Title: MED13L, Mediator of RNA polymerase II transcription subunit 13-like, Homo sapiens

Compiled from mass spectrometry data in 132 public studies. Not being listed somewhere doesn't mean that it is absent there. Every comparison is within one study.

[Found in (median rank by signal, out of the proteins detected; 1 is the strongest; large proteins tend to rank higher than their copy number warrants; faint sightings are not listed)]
- A375R cells — #1300 of 5600 (1 study)
- EBC-1 cells — #1900 of 7100 (1 study)
- lymphoma cell lines — #2200 of 9100 (1 study)
- NCI-H929 cells — #2500 of 8500 (1 study)
- T-ALL cells — #2600 of 7500 (1 study)
- JJN-3 cells — #2800 of 8400 (1 study)
- colorectal tumor — #3200 of 10000 (1 study)
- ovarian tumor — #3000 of 8900 (1 study)
- D283 Med cells — #3400 of 9600 (1 study)
- 22Rv1 cells — #3000 of 7300 (1 study)
- KBM-7 cells — #3100 of 7500 (1 study)
- A375 cells — #3100 of 7400 (2 studies, 1500 to 4600)
- colon organoids — #3100 of 7500 (1 study)
- T47D cells — #2800 of 5900 (3 studies, 1900 to 4000)
- K029A cells — #3000 of 6600 (1 study)
- Jurkat cells — #3600 of 8400 (2 studies, 2800 to 4400)
- SEM cells — #3600 of 8100 (1 study)
- KM12 cells — #3400 of 6700 (1 study)
- cultured breast cell line — #3500 of 6900 (1 study)
- HCT116 cells — #3600 of 7200 (11 studies, middle half 3300 to 4000)
- SW1463 cells — #4000 of 8600 (1 study)
- MDA-MB-231 cells — #3300 of 6000 (2 studies, 3000 to 3700)
- OPM-2 cells — #3900 of 8100 (1 study)
- MV4-11 cells — #3900 of 8100 (2 studies, 3700 to 4100)
- urothelial cells — #3800 of 7500 (1 study)
- hESC-derived organoids — #3700 of 7200 (1 study)
- urothelial cells (Homo sapiens with BK polyomavirus) — #3800 of 7500 (1 study)
- HT-29 cells — #4300 of 9400 (2 studies, 3700 to 4900)
- MIA PaCa-2 cells — #4100 of 8600 (1 study)
- MCF10A cells — #3800 of 7400 (3 studies, 3300 to 4100)
- HaCaT cells (Homo sapiens with Human alphaherpesvirus 1) — #3600 of 6600 (1 study)
- HEK293 cells — #4300 of 8900 (3 studies, 3400 to 6200)
- colon cancer cells — #3600 of 6100 (1 study)
- A549 cells (Homo sapiens with Influenza A virus) — #4300 of 8600 (1 study)
- HFFF-TERT fibroblasts (Homo sapiens with human cytomegalovirus) — #4000 of 7300 (1 study)
- HaCaT cells — #4300 of 8100 (2 studies, 3600 to 4900)
- RC-K8 cells — #4300 of 7800 (1 study)
- PANC-1 cells — #4500 of 8600 (1 study)
- renal proximal tubular epithelial cells — #4200 of 7500 (1 study)
- MCF7 cells — #4500 of 8300 (5 studies, 3700 to 5800)
- SH-SY5Y cells — #4800 of 9400 (3 studies, 2500 to 6400)
- Huh7 cells — #4200 of 7200 (1 study)
- soleus muscle — #3800 of 5800 (1 study)
- skin tumor — #4000 of 6500 (1 study)
- transplanted colon organoids — #4100 of 6700 (1 study)
- 1BR3-hTERT cells — #4300 of 7400 (1 study)
- renal proximal tubular epithelial cells (Homo sapiens with BK polyomavirus) — #4400 of 7500 (1 study)
- LM2 cells — #4300 of 7100 (1 study)
- A549 cells — #4700 of 8000 (4 studies, 3300 to 5300)
- K562 cells — #4700 of 8100 (3 studies, 4500 to 5100)
- BT-549 cells — #4600 of 7500 (1 study)
- MCF7 and T47D cells — #4600 of 7400 (1 study)
- LP-1 cells — #4900 of 8100 (1 study)
- melanoma cells — #4600 of 7400 (1 study)
- Flp-In T-REx 293 cells — #4900 of 8300 (1 study)
- A549-ACE2 cells — #4300 of 6300 (1 study)
- HEK293T cells — #5100 of 8900 (4 studies, 4800 to 7000)
- A2780 cells — #4700 of 7300 (1 study)
- A549-ACE2 cells (Homo sapiens with Severe acute respiratory syndrome coronavirus 2) — #4400 of 6300 (1 study)
- cancer cell lines — #4700 of 7300 (1 study)
- N/TERT-1 keratinocytes — #4600 of 6900 (1 study)
- HT-1080 cells — #5200 of 8500 (2 studies, 5000 to 5400)
- CD34+ hematopoietic stem/progenitor cells — #4700 of 7000 (1 study)
- NALM-6 cells — #5100 of 8100 (1 study)
- iPSC-derived cardiomyocytes — #6000 of 11000 (1 study)
- LS180 cells — #5900 of 11000 (1 study)
- iPSC-derived macrophages — #5500 of 9100 (1 study)
- SNU-C5 cells (Homo sapiens with Escherichia coli) — #5600 of 9100 (1 study)
- WM239A cells — #4900 of 7200 (1 study)
- HMC3 cells — #5300 of 8100 (2 studies)
- SNU-C5 cells — #5200 of 8000 (1 study)
- foreskin fibroblasts — #5000 of 7200 (1 study)
- embryoid bodies — #5000 of 7200 (1 study)
- U2OS cells — #5500 of 8700 (3 studies, 4500 to 5700)
- MDA-MB-468 cells — #5400 of 8200 (2 studies, 3900 to 6900)
- induced pluripotent stem cells — #5700 of 8500 (2 studies, 5100 to 6200)
- trophectoderm-like cells — #5800 of 8600 (1 study)
- embryonic stem cells — #6000 of 9200 (2 studies, 5600 to 6300)
- IMR-90 cells — #5800 of 8500 (1 study)
- MM.1S cells — #5800 of 8300 (1 study)
- Merkel cell carcinoma xenograft tumor (Homo sapiens with Mus musculus) — #6700 of 11000 (1 study)
- kidney tubular epithelial cells — #6200 of 9200 (1 study)
- prostate cancer cells — #6400 of 9600 (1 study)
- 1321N1 cells — #7300 of 11000 (1 study)

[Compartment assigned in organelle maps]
- nucleus — U2OS cells, NCI-H1568 cells, NCI-H1975 cells, NCI-H2009 cells, NCI-H727 cells, HEK293 cells
- high-density nucleosol, including ribosome — HCC827 cells, MCF7 cells, NCI-H322 cells, U251 cells

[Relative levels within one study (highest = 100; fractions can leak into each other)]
- T47D cells 100, MDA-MB-157 cells 61, MCF7 cells 60, HCC1143 cells 58, down to BT-20 cells 39
- Kasumi-10 cells 100, RPMI-8402 cells 87, P12-ICHIKAWA cells 82, KARPAS-45 cells 69, down to COG-LL-356h cells 25
- HCT116 cells 100, U2OS cells 40, HEK293T cells 32, RPE1 cells 29

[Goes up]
- embryoid bodies vs iPSCs, in embryoid bodies differentiated from human hi12 iPSCs vs human hi12 induced pluripotent stem cells: 1.3× (n=3)
- embryoid body differentiation vs undifferentiated stem cells, in embryoid bodies differentiated from human HS980 embryonic stem cells vs human HS980 embryonic stem cells: 1.5× (n=3)
- indisulam (24 h) vs DMSO, in human HCT116 cells: 1.6× (n=6)
- day 4 vs day 0 of neuronal differentiation, in H9 human embryonic stem cells differentiating into induced neurons by NGN2 induction: 1.9× (n=2)
- day 6 vs day 0 of neuronal differentiation, in H9 human embryonic stem cells differentiating into induced neurons by NGN2 induction: 2.1× (n=2)
- day 12 vs day 0 of neuronal differentiation, in H9 human embryonic stem cells differentiating into induced neurons by NGN2 induction: 1.4× (n=2)
- day 3 of neuronal differentiation vs undifferentiated iPSCs, in human KOLF2.1J iPSCs differentiated into neurons in culture: 1.9× (n=5)
- day 4 of differentiation vs day 0 iPSCs, in human Ff-I01 iPSCs differentiated into hepatocyte-like cells in 2D culture: 2.1× (n=2)
- day 7 of differentiation vs day 0 iPSCs, in human Ff-I01 iPSCs differentiated into hepatocyte-like cells in 2D culture: 1.9× (n=3)
- day 9 of differentiation vs day 0 iPSCs, in human Ff-I01 iPSCs differentiated into hepatocyte-like cells in 2D culture: 2.1× (n=3)
- day 11 of differentiation vs day 0 iPSCs, in human Ff-I01 iPSCs differentiated into hepatocyte-like cells in 2D culture: 2× (n=3)
- differentiation day 2 (48 h) vs proliferating myoblasts (day -1), in immortalized human KM155C25 skeletal muscle satellite cells: 1.3× (n=3)
- co-culture with neural progenitor cells vs spheroids alone, in human MCF-7 breast cancer cells FACS-sorted from 3D spheroids: 1.3× (n=4)
- β-boswellic acid (50 µM, 48 h) vs untreated, in human PC-3 prostate cancer cells: 1.6× (n=3)
- 12 h after enzymatic dissociation vs undissociated monolayer, in human induced pluripotent stem cell-derived retinal pigment epithelium monolayers: 1.8× (n=3)
- 48 h after enzymatic dissociation vs undissociated monolayer, in human induced pluripotent stem cell-derived retinal pigment epithelium monolayers: 1.6× (n=3)

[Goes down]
- PeS-9 (4 µM, 48 h) vs DMSO vehicle, in human 22Rv1 prostate cancer cells: 1.6× (n=3)
- doxycycline-induced SPG7 E409Q vs uninduced (DMSO), in human HEK cells with inducible His-tagged SPG7: 2.3× (n=5)
- narciclasine (24 h) vs DMSO, in human HMC3 microglial cells: 2.4× (n=3)
- Inflachromene (5 days) vs untreated, in proliferative early-passage human IMR90 lung fibroblasts: 1.7× (n=3)
- Ngn2-induced neurons (18 days) vs hiPSCs, in human hiPSC-derived Ngn2-induced neurons vs human hiPSCs: 2.5× (n=2)
- day 60 vs day 5 of maturation, cTnC D65A mutant, in human iPSC-derived cardiomyocytes: 4.9× (n=3)
- radioresistant vs parental (radiosensitive), in human MDA-MB-231 triple-negative breast cancer cells: 2.4× (n=3)
- 10 µM TBBPA vs DMSO (8 days), in in vitro differentiated human SGBS adipocytes: 1.7× (n=4)
- 500 nM decitabine vs untreated, in human SKOV3-IP1 ovarian cancer cells: quantified only in control (n=3)
- H2O2 (60 min) vs untreated, in chromatin fraction of human U2OS cells: 1.9× (n=4)

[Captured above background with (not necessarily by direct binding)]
- PLK1-3HA pull-down vs control pull-down, in anti-HA pull-downs from human cultured cells arrested in mitosis with nocodazole and treated with BI-2536: 9× (n=6)
- base-edited endogenous p53-BirA* fusion vs uncut T2A-BirA* cells (no guide RNA), in streptavidin pull-downs from human HCT116 cells: quantified only in p53-BirA* fusion (n=3)
- anti-CDK8 pull-down vs control IgG, in immunoprecipitates from human TEX cells: quantified only in CDK8 DMSO (n=3)

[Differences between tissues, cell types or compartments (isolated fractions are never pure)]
- nucleus vs cytosol, resting cells, in Homo sapiens CD4+ T cells: 4.9× higher (n=3)
- foreskin fibroblasts vs HS980 embryonic stem cells, in Homo sapiens: 1.6× higher (n=3)
- nuclear vs cytoplasmic fraction, mock-infected, in Homo sapiens foreskin fibroblasts: quantified only in Nucleus mock (n=3)

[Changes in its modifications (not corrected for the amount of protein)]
- K731 acetylation (Q71F56): MS-275 (3 µM, 24 h) vs untreated, in human HAP1 cells: 1.6× higher (n=3)
- K739 acetylation (Q71F56): KANSL2 knockout vs wild type, in human JJN3 multiple myeloma cells: 1.4× higher (n=4)
- S1067 phosphorylation (Q71F56): copanlisib (24 h) vs vehicle control (24 h), in human pancreatic ductal adenocarcinoma cells: 2.3× higher (n=3)
- S1067 phosphorylation (Q71F56): copanlisib plus subasumstat (24 h) vs vehicle control (24 h), in human pancreatic ductal adenocarcinoma cells: 2.1× higher (n=3)
- S1071 phosphorylation (Q71F56): copanlisib (24 h) vs vehicle control (24 h), in human pancreatic ductal adenocarcinoma cells: 2.6× higher (n=3)
- S1071 phosphorylation (Q71F56): copanlisib plus subasumstat (24 h) vs vehicle control (24 h), in human pancreatic ductal adenocarcinoma cells: 2.3× higher (n=3)
- S2083 phosphorylation (Q71F56): 30 min anti-IgM stimulation vs unstimulated, both with DMSO solvent, in human BL-2 Burkitt lymphoma cells: 3.4× higher (n=2)
- S2083 phosphorylation (Q71F56): MRTX1257 (24 h) vs DMSO, in human NCI-H358 lung cancer cells: 3.2× lower (n=4)
- S2083 phosphorylation (Q71F56): Salmonella infection (30 min) vs uninfected, in human HCT116 cells: 2.8× higher (n=3)
- S2083 phosphorylation (Q71F56): Salmonella infection (2 h) vs uninfected, in human HCT116 cells: 2.7× higher (n=3)
- S2083 phosphorylation (Q71F56): vvDD-IL2 vaccinia virus infection vs mock, in human PANC-1 pancreatic carcinoma cells: 3.3× higher (n=4)
- S2083 phosphorylation (Q71F56): USP7 inhibitor (2 h) vs untreated, in human retinal pigment epithelial cells: 1.3× higher (n=3)
- S2083 phosphorylation (Q71F56): okadaic acid vs untreated, in human retinal pigment epithelial cells: 1.6× higher (n=3)
- S2083 phosphorylation (Q71F56): FGF3 for 40 min vs untreated, FGFR2 knockout, in human T47D breast cancer cells: 23× higher (n=3)
- S2083 phosphorylation (Q71F56): FGF10 for 40 min vs untreated, FGFR2 knockout, in human T47D breast cancer cells: 16× higher (n=3)
- S923 phosphorylation (Q71F56): tamoxifen-resistant (TAMR) vs parental, both serum-starved and unstimulated, in human MCF7 breast cancer cells: 3.6× lower (n=3)
- T763 phosphorylation (Q71F56): vvDD-IL2 vaccinia virus infection vs mock, in human PANC-1 pancreatic carcinoma cells: 1.5× higher (n=4)